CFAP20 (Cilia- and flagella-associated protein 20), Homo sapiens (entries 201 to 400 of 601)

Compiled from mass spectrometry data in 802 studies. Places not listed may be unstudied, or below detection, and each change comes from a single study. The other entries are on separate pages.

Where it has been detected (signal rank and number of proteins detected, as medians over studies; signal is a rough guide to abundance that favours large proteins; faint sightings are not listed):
CD3+ T cells | rank 1800 of 3100 (1 study)
THP-1 macrophages | rank 2300 of 5200 (6 studies, 1500 to 3200)
AGS cells | rank 2300 of 5300 (3 studies, 2000 to 3100)
THP-1 cells | rank 2500 of 6100 (10 studies, middle half 2100 to 3100)
MCF10A cells | rank 2700 of 7200 (5 studies, 1500 to 3000)
prostate cancer organoids | rank 2700 of 7100 (1 study)
ECRF24 cells | rank 1900 of 3300 (1 study)
CCRF-CEM cells | rank 1900 of 3600 (1 study)
LGG275 astrocytoma cells | rank 2300 of 5300 (1 study)
iPSC-derived dopaminergic neurons | rank 3000 of 8800 (1 study)
HaCaT cells (Homo sapiens with Human alphaherpesvirus 1) | rank 2500 of 5800 (1 study)
midbrain organoids | rank 2600 of 6300 (1 study)
PSN1 cells | rank 3100 of 8900 (1 study)
MKL-1 cells (Homo sapiens with Merkel cell polyomavirus) | rank 2000 of 3900 (1 study)
SNU-C5 cells (Homo sapiens with Escherichia coli) | rank 3100 of 9100 (1 study)
SU-DIPGXIII cells | rank 1700 of 2600 (1 study)
liver sinusoidal endothelial cells | rank 2700 of 6800 (1 study)
SK-HEP-1 cells | rank 2000 of 3600 (1 study)
HCC1937 cells | rank 2100 of 4100 (1 study)
H1792 cells | rank 1800 of 2900 (1 study)
MDA-MB-415 cells | rank 2100 of 4000 (1 study)
ACHN cells | rank 1900 of 3400 (1 study)
U2OS cells | rank 2600 of 6400 (15 studies, middle half 2200 to 3000)
epidermis | rank 1700 of 2600 (1 study)
CD8+ T cells | rank 1800 of 2900 (1 study)
chronic lymphocytic leukemia cells | rank 2000 of 3600 (2 studies, 1600 to 2400)
MOLT-16 cells | rank 1900 of 3400 (1 study)
CD4+ T cells | rank 2900 of 7700 (2 studies, 1600 to 4200)
brain microvascular endothelial cells | rank 2400 of 5100 (4 studies, 2200 to 3200)
A549 cells | rank 2700 of 6500 (23 studies, middle half 2000 to 3400)
iPSC-derived cardioids | rank 2200 of 4600 (1 study)
MM.1S cells | rank 2400 of 5400 (7 studies, 1700 to 3500)
cerebral organoids | rank 2600 of 6100 (7 studies, 910 to 4500)
THP-1 cells (Homo sapiens with Semliki Forest virus) | rank 2300 of 4900 (1 study)
SNU-C5 cells | rank 3000 of 8000 (1 study)
PC-3 and PC-3M cells | rank 1700 of 2600 (1 study)
DLD-1 cells | rank 2500 of 5600 (6 studies, 1100 to 3100)
ovarian carcinoma | rank 2200 of 4400 (1 study)
MOLM-13 cells | rank 2900 of 7600 (2 studies, 2000 to 3900)
Caki-2 cells | rank 1900 of 3300 (1 study)
U-87 MG cells | rank 2900 of 7400 (3 studies, 1400 to 3200)
OV81.2 cells | rank 2900 of 7200 (1 study)
MDA-MB-231 cells | rank 2600 of 5600 (24 studies, middle half 2200 to 3400)
C3A cells | rank 2000 of 3400 (1 study)
breast tumor | rank 2300 of 4500 (4 studies, 2100 to 3100)
HK-2 cells (Homo sapiens with Severe acute respiratory syndrome coronavirus 2) | rank 2300 of 4300 (1 study)
cardiac fibroblasts | rank 2200 of 3900 (1 study)
HT-29 cells | rank 3100 of 8300 (4 studies, 2000 to 4700)
breast | rank 2600 of 5900 (1 study)
KMS-34 cells | rank 2300 of 4700 (1 study)
lung | rank 2600 of 5800 (5 studies, 1900 to 4000)
ARPE-19 cells | rank 2800 of 6600 (2 studies, 1900 to 3800)
Ishikawa cells | rank 2500 of 5400 (2 studies, 2100 to 3000)
MEG-01 cells | rank 3000 of 7300 (2 studies, 2500 to 3400)
KARPAS-45 cells | rank 2000 of 3400 (1 study)
U1 cells (Homo sapiens with Human immunodeficiency virus 1) | rank 2800 of 6400 (1 study)
dentate gyrus | rank 2400 of 4900 (1 study)
KM12 cells | rank 2900 of 6700 (1 study)
granulosa cells | rank 2600 of 5700 (1 study)
colorectal tumor | rank 3200 of 8000 (2 studies, 2600 to 3700)
SW1463 cells | rank 3300 of 8600 (1 study)
Huh7 xenograft tumor (Homo sapiens with Mus musculus) | rank 2300 of 4400 (1 study)
dermal fibroblasts | rank 2800 of 6100 (4 studies, 2200 to 3300)
HPB-ALL cells | rank 2000 of 3200 (1 study)
GSC456 glioblastoma stem cells | rank 3000 of 7000 (1 study)
kidney organoids | rank 2200 of 3800 (2 studies, 2100 to 2300)
UM-UC-3 cells | rank 2500 of 5200 (1 study)
primary hepatocytes | rank 2600 of 5400 (2 studies, 2100 to 3100)
fibroblasts | rank 2900 of 6800 (5 studies, 1800 to 5000)
Kasumi-1 cells | rank 2400 of 4500 (3 studies, 1800 to 2800)
memory T cells | rank 2600 of 5500 (1 study)
AMO-1 cells | rank 2600 of 5300 (1 study)
embryonic stem cells | rank 3000 of 7200 (5 studies, 1900 to 3500)
dermal microvascular endothelial cells | rank 2900 of 6700 (2 studies, 2600 to 3200)
HUVEC-CS cells | rank 2700 of 5900 (1 study)
rectal cancer | rank 2200 of 4000 (1 study)
SaOS-2 cells | rank 2600 of 5400 (2 studies)
NCI-H1568 cells | rank 3000 of 7200 (1 study)
iPSC-derived cardiomyocyte differentiation culture | rank 2400 of 4400 (1 study)
Caco-2 cells | rank 2800 of 6000 (4 studies, 2400 to 3300)
BT-549 cells | rank 2700 of 5900 (4 studies, 2000 to 3900)
endothelial cells | rank 2400 of 4300 (1 study)
OVCAR-8 cells | rank 2900 of 6300 (2 studies, 2600 to 3100)
ovarian tumor | rank 3100 of 7300 (3 studies, 2300 to 3900)
T47D cells | rank 2700 of 5600 (5 studies, 2000 to 3900)
AC16 cells (Homo sapiens with Severe acute respiratory syndrome coronavirus 2) | rank 2400 of 4400 (1 study)
BT-474 cells | rank 2800 of 5800 (4 studies, 1800 to 3200)
HMy2.C1R cells | rank 3200 of 7700 (1 study)
bladder cancer cell lines | rank 2500 of 4900 (1 study)
umbilical vein endothelial cells | rank 2800 of 5900 (3 studies, 1700 to 3100)
MCF-7 cells | rank 2900 of 6500 (18 studies, middle half 2400 to 3300)
Ewing sarcoma cells | rank 3100 of 7300 (1 study)
peripheral blood leukemia cells | rank 2800 of 5600 (3 studies, 2600 to 3100)
tumor pericytes | rank 2700 of 5600 (1 study)
glioma stem cells | rank 3400 of 8500 (2 studies, 2400 to 4400)
SW48 cells | rank 2100 of 3400 (1 study)
Caco-2 cells (Homo sapiens with Severe acute respiratory syndrome coronavirus 2) | rank 2600 of 4900 (3 studies, 2500 to 2600)
SUP-T1 cells | rank 2100 of 3100 (1 study)
ABC-1 cells | rank 2100 of 3300 (1 study)
JSQ-3 cells | rank 2100 of 3300 (1 study)
HSB-2 cells | rank 2100 of 3300 (1 study)
bone marrow stromal stem cells | rank 2300 of 3700 (1 study)
KYSE-270 cells | rank 3400 of 8300 (1 study)
OV231 cells | rank 3200 of 7200 (1 study)
KGN cells | rank 2300 of 3800 (2 studies)
LS180 cells | rank 3900 of 11000 (1 study)
cerebellum | rank 2300 of 3700 (1 study)
lymphoma cell lines | rank 3600 of 9100 (1 study)
RS4;11 cells | rank 2900 of 5800 (1 study)
cortical organoids | rank 2600 of 4800 (3 studies, 1700 to 3300)
podocytes | rank 2000 of 2900 (1 study)
1BR3-hTERT cells | rank 3200 of 7400 (1 study)
OCI-AML2 cells | rank 2700 of 5200 (2 studies, 1600 to 3800)
SW1990 cells | rank 3200 of 7000 (1 study)
TIG-3 cells | rank 3100 of 6700 (1 study)
143B cells | rank 2500 of 4500 (1 study)
A549 cells (Homo sapiens with Severe acute respiratory syndrome coronavirus 2) | rank 2500 of 4500 (3 studies, 2000 to 3200)
A549-ACE2 cells | rank 2900 of 5700 (2 studies, 2300 to 3400)
Ramos cells | rank 2500 of 4500 (5 studies, 1200 to 3600)
pancreatic islets | rank 3100 of 6900 (1 study)
GAMG cells | rank 3200 of 7000 (2 studies, 2900 to 3400)
A-498 cells | rank 3300 of 7400 (1 study)
colon organoids | rank 3300 of 7500 (1 study)
lentoid bodies | rank 3500 of 8700 (1 study)
stratum corneum | rank 2300 of 3500 (1 study)
NIH:OVCAR-3 cells | rank 2700 of 4900 (1 study)
nasal mucosa | rank 2400 of 4000 (1 study)
neutrophils | rank 2400 of 3900 (2 studies, 1500 to 3300)
CD34+ bone marrow cells | rank 2500 of 4100 (1 study)
WaGa cells (Homo sapiens with Merkel cell polyomavirus) | rank 2400 of 4000 (1 study)
HFF-1 cells | rank 2800 of 5400 (3 studies, 1500 to 3000)
gastric cancer cell lines | rank 3300 of 7500 (1 study)
HPNE cells | rank 2700 of 4900 (1 study)
low-grade serous ovarian carcinoma cell lines | rank 2800 of 5500 (1 study)
A549-ACE2 cells (Homo sapiens with Severe acute respiratory syndrome coronavirus 2) | rank 2900 of 5700 (2 studies, 2400 to 3400)
RERF-LC-KJ cells | rank 2200 of 3300 (1 study)
iPSC-derived macrophages | rank 3300 of 7200 (2 studies, 2500 to 4100)
limbal epithelial stem cells | rank 2500 of 4100 (1 study)
peripheral blood mononuclear cells | rank 3000 of 6100 (4 studies, 2700 to 3400)
paraganglioma | rank 2300 of 3500 (1 study)
adrenal gland | rank 3200 of 6900 (2 studies, 2300 to 4200)
SeAx cells | rank 2300 of 3500 (1 study)
dermal lymphatic endothelial cells | rank 2700 of 4600 (1 study)
olfactory bulb | rank 2300 of 3300 (1 study)
cervical squamous cell carcinoma cells | rank 3100 of 6300 (1 study)
hepatic stellate cells | rank 3200 of 6400 (1 study)
HPAF-II cells | rank 2800 of 4900 (1 study)
liver metastasis | rank 3300 of 7000 (1 study)
myocardium | rank 3100 of 6000 (1 study)
brain | rank 2800 of 5100 (3 studies, 2700 to 3200)
transplanted colon organoids | rank 2700 of 4700 (1 study)
brainstem | rank 2500 of 4000 (1 study)
skin organoid epidermis | rank 3400 of 7100 (1 study)
Purkinje cells | rank 2300 of 3400 (1 study)
3D bone model | rank 2300 of 3300 (1 study)
bone marrow mesenchymal progenitor cells | rank 2400 of 3500 (1 study)
skin | rank 2900 of 5000 (2 studies, 2700 to 3100)
iPSC-derived neural cells | rank 3700 of 8300 (1 study)
TT cells | rank 3700 of 8100 (1 study)
Tig120 fibroblasts | rank 2400 of 3500 (1 study)
Capan-2 cells | rank 2900 of 4900 (1 study)
kidney | rank 3300 of 6400 (1 study)
OCI-AML3 cells | rank 2900 of 5100 (2 studies, 1900 to 3900)
liver | rank 3000 of 5200 (4 studies, 2100 to 3400)
macrophages | rank 2600 of 3900 (1 study)
Burkitt lymphoma tumor | rank 2900 of 4900 (1 study)
iPSC-derived neuronal cells | rank 3600 of 7600 (1 study)
enteroids | rank 3300 of 6300 (1 study)
exocrine pancreas | rank 3400 of 6700 (1 study)
jejunal enterocytes | rank 3300 of 6200 (1 study)
skeletal muscle myotubes | rank 2500 of 3600 (1 study)
pancreatic neuroendocrine neoplasm | rank 3500 of 7000 (1 study)
Hs 578T cells | rank 3100 of 5600 (2 studies, 3100 to 3200)
microglia | rank 3600 of 7200 (1 study)
SU.86.86 cells | rank 3700 of 7900 (1 study)
MDA-MB-231-LM2 cells | rank 3100 of 5600 (1 study)
GP2d cells | rank 3300 of 6200 (1 study)
fibroblasts (Homo sapiens with Human betaherpesvirus 5) | rank 3500 of 6900 (1 study)
lung tumor | rank 3500 of 6800 (2 studies, 2200 to 4700)
NB4 cells | rank 3300 of 6000 (1 study)
MDA-MB-468 cells | rank 3500 of 6700 (3 studies, 2700 to 4200)
hTERT RPE-1 cells | rank 3800 of 7800 (2 studies, 2600 to 4900)
COR-L24 cells | rank 3900 of 8500 (1 study)
HEL92.1.7 cells | rank 3300 of 5800 (1 study)
C-28/I2 cells | rank 2600 of 3800 (1 study)
peripheral blood leukocytes | rank 2700 of 4100 (1 study)
pancreatic tumor | rank 3900 of 8200 (2 studies, 3300 to 4500)
astrocytes | rank 3000 of 4800 (2 studies, 2200 to 3700)
dental pulp stem cells | rank 2800 of 4400 (1 study)
iPSC-derived myoblasts | rank 3300 of 5700 (1 study)
bone marrow mesenchymal stromal cells | rank 3000 of 4800 (2 studies, 2500 to 3600)
UT-7 cells | rank 3300 of 5900 (1 study)
LS1034 cells | rank 3900 of 7900 (1 study)
1321N1 cells | rank 4500 of 11000 (1 study)
blood neutrophils | rank 2900 of 4300 (3 studies, 2800 to 3100)
NALM-6 cells | rank 4000 of 8100 (1 study)
lung microvascular endothelial cells | rank 3000 of 4600 (1 study)
tonsil | rank 3100 of 5000 (1 study)
pancreas | rank 3500 of 6300 (2 studies)
BT-20 cells | rank 3400 of 6000 (2 studies, 2400 to 4500)